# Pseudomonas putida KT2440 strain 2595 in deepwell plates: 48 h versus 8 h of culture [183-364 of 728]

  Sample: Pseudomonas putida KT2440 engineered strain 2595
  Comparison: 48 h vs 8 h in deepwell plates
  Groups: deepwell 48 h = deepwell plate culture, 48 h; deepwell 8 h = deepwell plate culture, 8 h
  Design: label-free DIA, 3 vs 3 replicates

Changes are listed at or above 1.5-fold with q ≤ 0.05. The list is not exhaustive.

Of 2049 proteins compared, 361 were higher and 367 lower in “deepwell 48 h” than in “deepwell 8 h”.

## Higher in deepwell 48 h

| gene | protein | fold | same direction in | q |
| --- | --- | --- | --- | --- |
| PP_4066 | Enoyl-CoA hydratase, putative | 5.1× | 3/3 | 0.01 |
| PP_0482 | Ferroxidase | 5× | 3/3 | 4e-06 |
| PP_1503 | DUF4398 domain-containing protein | 4.9× | 3/3 | 8e-05 |
| PP_2381 | Conserved domain protein | 4.7× | 3/3 | 1e-05 |
| PP_3629 | PhnB-like domain-containing protein | 4.7× | 3/3 | 2e-05 |
| PP_2492 | Butanol dehydrogenase, NADH-dependent, putative | 4.6× | 3/3 | 4e-05 |
| PP_3530 | S-ureidoglycine aminohydrolase | 4.6× | 3/3 | 1e-05 |
| PP_3087 | Excinuclease ABC, A subunit, putative | 4.6× | 3/3 | 0.02 |
| oprH | Outer membrane protein H1 | 4.6× | 3/3 | 4e-06 |
| pobA | 4-hydroxybenzoate hydroxylase | 4.6× | 3/3 | 0.001 |
| algZ | Alginate biosynthesis transcriptional activator | 4.5× | 3/3 | 0.001 |
| PP_1272 | Multidrug efflux MFS membrane fusion protein, putative | 4.5× | 3/3 | 4e-05 |
| PP_2476 | Alcohol dehydrogenase, zinc-containing | 4.3× | 3/3 | 7e-05 |
| PP_0383 | Tryptophan 2-monooxygenase, putative | 4.2× | 3/3 | 6e-05 |
| PP_3765 | Transcriptional regulator MvaT, P16 subunit, putative | 4.2× | 3/3 | 2e-06 |
| PP_2478 | Isoquinoline 1-oxidoreductase, beta subunit, putative | 4.2× | 3/3 | 0.02 |
| PP_0091 | Lipoprotein, putative | 4× | 3/3 | 0.004 |
| cobO | Cob(I)alamin adenosyltransferase | 4× | 3/3 | 0.03 |
| mmsA-2 | Methylmalonate semialdehyde dehydrogenase | 4× | 3/3 | 0.0001 |
| PP_2059 | UPF0337 protein PP_2059 | 4× | 3/3 | 0.005 |
| PP_4602 | Transcriptional regulator, AraC family | 3.9× | 3/3 | 0.0008 |
| PP_2305 | PNPLA domain-containing protein | 3.9× | 3/3 | 0.005 |
| PP_4540 | Hydrolase, alpha/beta fold family | 3.9× | 3/3 | 0.01 |
| PP_4261 | Cation-transporting P-type ATPase | 3.9× | 2/2 | 0.007 |
| dadX | Alanine racemase, catabolic | 3.9× | 3/3 | 0.003 |
| PP_3071 | Acetoacetyl-CoA synthetase, putative | 3.9× | 3/3 | 0.0001 |
| PP_4421 | Aminotransferase, class III | 3.8× | 3/3 | 0.007 |
| pcaF | Beta-ketoadipyl CoA thiolase PcaF | 3.8× | 3/3 | 1e-05 |
| PP_1814 | DUF2897 family protein | 3.8× | 3/3 | 0.0003 |
| aceK | Isocitrate dehydrogenase kinase/phosphatase | 3.8× | 3/3 | 0.004 |
| PP_1270 | Transcriptional regulator, LysR family | 3.8× | 3/3 | 0.01 |
| PP_0887 | Histidine kinase | 3.8× | 3/3 | 0.0006 |
| mmsB | 3-hydroxyisobutyrate dehydrogenase | 3.7× | 3/3 | 2e-05 |
| PP_4737 | D-lactate dehydrogenase, putative | 3.7× | 3/3 | 0.003 |
| PP_0085 | DUF883 domain-containing protein | 3.7× | 3/3 | 3e-05 |
| PP_3585 | RND transporter, membrane fusion protein | 3.6× | 3/3 | 0.0007 |
| PP_0215 | Response regulator | 3.6× | 3/3 | 0.0001 |
| bkdA2 | 2-oxoisovalerate dehydrogenase, beta subunit | 3.6× | 3/3 | 0.007 |
| flgL | Flagellar hook-associated protein FlgL | 3.6× | 3/3 | 0.01 |
| PP_3550 | Transcriptional regulator EmrR, putative | 3.5× | 3/3 | 3e-05 |
| lipB | Octanoyltransferase | 3.5× | 3/3 | 0.0005 |
| PP_3290 | Universal stress protein family | 3.4× | 3/3 | 8e-05 |
| glxR | 2-hydroxy-3-oxopropionate reductase | 3.3× | 3/3 | 3e-05 |
| PP_1504 | Pilin assembly protein | 3.3× | 3/3 | 0.004 |
| PP_0743 | Conserved protein with NAD(P)-binding Rossmann-fold domain | 3.3× | 3/3 | 0.001 |
| bdhA | 3-hydroxybutyrate dehydrogenase | 3.2× | 3/3 | 8e-05 |
| flgK | Flagellar hook-associated protein FlgK | 3.2× | 3/3 | 0.005 |
| fadA | 3-ketoacyl-CoA thiolase | 3.2× | 3/3 | 0.004 |
| pcaI | 3-oxoadipate CoA-transferase, subunit A | 3.2× | 3/3 | 0.007 |
| PP_2959 | Alkyl hydroperoxide reductase AhpD | 3.2× | 3/3 | 0.003 |
| PP_3288 | Universal stress protein family | 3.2× | 3/3 | 3e-05 |
| PP_1121 | OmpA family protein | 3.1× | 3/3 | 9e-06 |
| PP_1849 | Uncharacterized protein | 3.1× | 3/3 | 0.002 |
| PP_2745 | Universal stress protein family | 3.1× | 3/3 | 0.007 |
| PP_5144 | NRDE family protein | 3.1× | 3/3 | 0.0006 |
| ndh | NADH dehydrogenase | 3.1× | 3/3 | 6e-05 |
| kup | Probable potassium transport system protein Kup | 3.1× | 3/3 | 0.03 |
| PP_2021 | L-alpha-hydroxyglutaric acid gamma-lactonase | 3.1× | 3/3 | 0.008 |
| asnB | Asparagine synthetase | 3.1× | 3/3 | 0.0005 |
| cioA | Ubiquinol oxidase subunit I, cyanide insensitive | 3.1× | 3/3 | 0.008 |
| PP_4539 | Transcriptional regulator, LysR family | 3.1× | 3/3 | 9e-05 |
| PP_3230 | Phosphoribosyl transferase domain protein | 3× | 3/3 | 0.02 |
| oprG | Outer membrane protein OprG | 3× | 3/3 | 0.002 |
| PP_4581 | Amidotransferase | 3× | 3/3 | 0.003 |
| PP_3089 | Type VI secretion system effector, Hcp1 family | 3× | 3/3 | 1e-06 |
| PP_2739 | Sensory box protein, putative | 2.9× | 3/3 | 0.02 |
| PP_4620 | Fumarylacetoacetase | 2.9× | 3/3 | 3e-06 |
| PP_2891 | Acetyltransferase, GNAT family | 2.9× | 3/3 | 0.04 |
| gcdH | Glutaryl-CoA dehydrogenase | 2.8× | 3/3 | 0.008 |
| phrB | Deoxyribodipyrimidine photolyase | 2.8× | 3/3 | 0.004 |
| PP_4065 | 3-methylcrotonyl-CoA carboxylase, beta subunit, putative | 2.8× | 3/3 | 0.0003 |
| PP_3291 | Metallo-beta-lactamase family protein | 2.8× | 3/3 | 0.001 |
| betA | Oxygen-dependent choline dehydrogenase | 2.8× | 3/3 | 8e-05 |
| PP_3569 | Quinate dehydrogenase (Pyrroloquinoline-quinone), putative | 2.8× | 3/3 | 6e-05 |
| PP_4476 | Topoisomerase II | 2.7× | 3/3 | 0.0003 |
| phhB | Pterin-4-alpha-carbinolamine dehydratase | 2.7× | 3/3 | 0.002 |
| PP_0837 | Regulator of flagellation | 2.6× | 3/3 | 0.001 |
| PP_2357 | Type 1 pili protein CsuB, putative | 2.6× | 3/3 | 0.007 |
| estC | Carboxylesterase | 2.6× | 3/3 | 0.002 |
| colR | DNA-binding response regulator ColR | 2.6× | 3/3 | 0.003 |
| PP_2475 | Transcriptional regulator, TetR family | 2.6× | 3/3 | 0.008 |
| PP_1635 | DNA-binding response regulator | 2.6× | 3/3 | 0.0003 |
| catA | Catechol 1,2-dioxygenase | 2.6× | 2/2 | 0.02 |
| PP_0063 | Lipid A biosynthesis lauroyl acyltransferase, putative | 2.6× | 3/3 | 0.003 |
| PP_1487 | Tellurite resistance TerB family protein | 2.6× | 3/3 | 0.02 |
| PP_2545 | Trans-aconitate methyltransferase, putative | 2.6× | 3/3 | 0.004 |
| PP_3414 | Methyl-accepting chemotaxis transducer/sensory box protein | 2.5× | 3/3 | 0.04 |
| PP_4067 | Acetyl-CoA carboxylase, biotin carboxylase, putative | 2.5× | 3/3 | 0.0001 |
| PP_4785 | Sel1 repeat family protein | 2.5× | 3/3 | 0.002 |
| eutC | Ethanolamine ammonia-lyase small subunit | 2.5× | 3/3 | 0.006 |
| PP_1863 | Transcriptional regulator, LysR family | 2.5× | 3/3 | 0.004 |

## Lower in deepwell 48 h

| gene | protein name | fold | same direction in | q |
| --- | --- | --- | --- | --- |
| ttg2D | Toluene-tolerance protein | 5.4× | 3/3 | 0.003 |
| secF | Protein-export membrane protein SecF | 5.4× | 3/3 | 0.0002 |
| PP_3954 | Periplasmic binding protein, putative | 5.3× | 3/3 | 0.008 |
| PP_2320 | L,D-TPase catalytic domain-containing protein | 5.2× | 3/3 | 3e-05 |
| PP_1111 | Synthetase, putative | 5.1× | 3/3 | 0.0004 |
| PP_0112 | ABC transporter, periplasmic binding protein, putative | 5× | 3/3 | 6e-05 |
| PP_1959 | Uncharacterized protein | 5× | 3/3 | 0.007 |
| PP_1779 | Lipopolysaccharide ABC export system, ATP-binding protein | 4.8× | 3/3 | 0.0003 |
| PP_5024 | Amino acid ABC transporter, periplasmic amino acid-binding protein | 4.8× | 3/3 | 0.004 |
| PP_1071 | Amino acid ABC transporter, periplasmic amino acid-binding protein | 4.7× | 3/3 | 0.0005 |
| PP_3636 | Sulfonate ABC transporter, periplasmic sulfonate-binding protein, putative | 4.7× | 3/3 | 0.02 |
| cmoA | Carboxy-S-adenosyl-L-methionine synthase | 4.7× | 3/3 | 0.004 |
| hemK | Release factor glutamine methyltransferase | 4.6× | 3/3 | 0.02 |
| PP_5391 | Uncharacterized protein | 4.6× | 3/3 | 0.0008 |
| lpd3 | Dihydrolipoyl dehydrogenase | 4.6× | 3/3 | 0.02 |
| PP_1661 | Dehydrogenase subunit, putative | 4.5× | 3/3 | 0.04 |
| xdhA | Xanthine dehydrogenase, XdhA subunit | 4.5× | 3/3 | 0.004 |
| eco | Ecotin | 4.4× | 3/3 | 8e-06 |
| ftsH | ATP-dependent zinc metalloprotease FtsH | 4.4× | 3/3 | 1e-05 |
| PP_4285 | 5-hydroxyisourate hydrolase | 4.4× | 2/2 | 0.004 |
| mexC | Multidrug efflux RND membrane fusion protein MexC | 4.3× | 3/3 | 4e-05 |
| PP_0412 | Polyamine ABC transporter, periplasmic polyamine-binding protein | 4.3× | 3/3 | 0.01 |
| clpA | ATP-dependent Clp protease, ATP-binding subunit ClpA | 4.3× | 3/3 | 1e-06 |
| recQ | ATP-dependent DNA helicase RecQ | 4.2× | 3/3 | 0.0002 |
| PP_2396 | DUF4174 domain-containing protein | 4.2× | 3/3 | 0.002 |
| PP_1790 | Acylneuraminate cytidylyltransferase, putative | 4.2× | 3/3 | 0.0002 |
| PP_2448 | Gamma-glutamylputrescine oxidase | 4.2× | 3/3 | 0.04 |
| PP_1246 | Conserved domain protein | 4.2× | 3/3 | 6e-05 |
| PP_2700 | AhpC/TSA family protein | 4.1× | 3/3 | 0.001 |
| PP_0154 | Acetyl-CoA hydrolase/transferase family protein | 4.1× | 3/3 | 0.0005 |
| PP_0282 | Amino acid ABC transporter, periplasmic amino acid-binding protein | 4.1× | 3/3 | 3e-05 |
| PP_3909 | Uncharacterized protein | 3.9× | 3/3 | 0.0001 |
| PP_3691 | DNA helicase-related protein | 3.9× | 3/3 | 0.001 |
| rmlC | dTDP-4-dehydrorhamnose 3,5-epimerase | 3.9× | 3/3 | 0.001 |
| PP_2296 | MarR family transcriptional regulator | 3.8× | 2/2 | 0.005 |
| ispF | 2-C-methyl-D-erythritol 2,4-cyclodiphosphate synthase | 3.8× | 3/3 | 0.0005 |
| dnaB | Replicative DNA helicase | 3.8× | 3/3 | 0.002 |
| rlmH | Ribosomal RNA large subunit methyltransferase H | 3.7× | 3/3 | 0.0005 |
| fpr | Ferredoxin--NADP reductase | 3.7× | 3/3 | 3e-05 |
| PP_2037 | Aldolase, putative | 3.7× | 3/3 | 0.008 |
| PP_4988 | Type IV pili sensor histidine kinase/response regulator, PilL/ChpA fusion protein | 3.7× | 2/2 | 0.01 |
| purE | N5-carboxyaminoimidazole ribonucleotide mutase | 3.7× | 3/3 | 0.0008 |
| ccmF | Cytochrome c-type biogenesis protein CcmF | 3.6× | 3/3 | 0.001 |
| rpmE | Large ribosomal subunit protein bL31 | 3.6× | 3/3 | 1e-05 |
| PP_2314 | Class I SAM-dependent methyltransferase | 3.5× | 2/2 | 0.004 |
| PP_1015 | Sugar ABC transporter, periplasmic sugar-binding protein | 3.5× | 3/3 | 0.001 |
| rep | ATP-dependent DNA helicase Rep | 3.5× | 2/2 | 0.02 |
| PP_0766 | DUF1329 domain-containing protein | 3.5× | 3/3 | 0.001 |
| PP_1068 | Amino acid ABC transporter, ATP-binding protein | 3.5× | 3/3 | 0.0001 |
| yacG | DNA gyrase inhibitor YacG | 3.5× | 2/2 | 0.005 |
| PP_0425 | OsmC family protein | 3.5× | 2/2 | 0.03 |
| rnt | Ribonuclease T | 3.5× | 3/3 | 0.0007 |
| PP_3990 | Membrane protein, putative | 3.4× | 2/2 | 0.007 |
| PP_1759 | DSBA-like thioredoxin domain-containing protein | 3.4× | 3/3 | 0.02 |
| PP_3704 | Uncharacterized protein | 3.4× | 2/2 | 0.005 |
| PP_5353 | Tim44-like domain-containing protein | 3.4× | 3/3 | 0.001 |
| msrB | Peptide methionine sulfoxide reductase MsrB | 3.4× | 3/3 | 0.003 |
| PP_0913 | Imelysin-like domain-containing protein | 3.3× | 3/3 | 2e-05 |
| hprA | Glycerate dehydrogenase | 3.3× | 3/3 | 0.04 |
| fdhE | Protein FdhE homolog | 3.3× | 3/3 | 3e-05 |
| fliS | Flagellar biosynthetis protein FliS | 3.3× | 3/3 | 6e-05 |
| dcd | dCTP deaminase | 3.3× | 3/3 | 0.002 |
| PP_4870 | Azurin | 3.3× | 3/3 | 1e-05 |
| mexD | Multidrug efflux RND transporter MexD | 3.3× | 3/3 | 0.0001 |
| thiG | Thiazole synthase | 3.2× | 3/3 | 0.0005 |
| PP_4305 | Periplasmic thiosulfate-binding protein | 3.2× | 3/3 | 0.001 |
| thiC | Phosphomethylpyrimidine synthase | 3.2× | 3/3 | 9e-06 |
| PP_4966 | Transcriptional regulator, ArsR family | 3.1× | 3/3 | 0.0008 |
| PP_3788 | Non-ribosomal peptide synthetase, putative | 3.1× | 3/3 | 0.0003 |
| coaD | Phosphopantetheine adenylyltransferase | 3.1× | 3/3 | 0.001 |
| PP_2460 | Inosine-uridine preferring nucleoside hydrolase | 3.1× | 3/3 | 0.003 |
| PP_5259 | Transcriptional regulator, LysR family | 3× | 2/2 | 0.005 |
| lolE | Lipoprotein releasing system, permease protein | 3× | 3/3 | 0.004 |
| ibpA | Heat-shock protein IbpA | 3× | 3/3 | 0.003 |
| PP_2036 | Dihydrodipicolinate synthase, putative | 3× | 3/3 | 9e-06 |
| lolA | Outer-membrane lipoprotein carrier protein | 3× | 3/3 | 0.0009 |
| exbB | Ferric siderophore transport system protein ExbB | 3× | 3/3 | 0.04 |
| PP_0227 | Cysteine ABC transporter, periplasmic cysteine-binding protein, putative | 3× | 3/3 | 0.0003 |
| PP_4770 | DUF2076 domain-containing protein | 2.9× | 3/3 | 0.01 |
| dnaE | DNA-directed DNA polymerase | 2.9× | 3/3 | 0.0002 |
| PP_0411 | Polyamine-transporting ATPase | 2.9× | 2/2 | 0.007 |
| PP_3622 | Isoquinoline 1-oxidoreductase, beta subunit, putative | 2.9× | 3/3 | 0.03 |
| PP_2936 | ABC transporter, ATP-binding protein | 2.9× | 3/3 | 0.03 |
| PP_4482 | Transcriptional regulator, AraC family | 2.9× | 3/3 | 0.05 |
| rpsS | Small ribosomal subunit protein uS19 | 2.8× | 3/3 | 2e-06 |
| PP_1153 | Lipoprotein, putative | 2.8× | 3/3 | 0.0004 |
| PP_1245 | SH3b domain-containing protein | 2.8× | 3/3 | 0.0005 |
| PP_2380 | Transporter | 2.8× | 3/3 | 0.02 |
| tauA | Taurine ABC transporter, periplasmic taurine-binding protein | 2.8× | 3/3 | 0.01 |
| kguK | 2-ketogluconate kinase | 2.8× | 3/3 | 8e-06 |
| PP_1786 | Glycosyl transferase, putative | 2.8× | 3/3 | 2e-05 |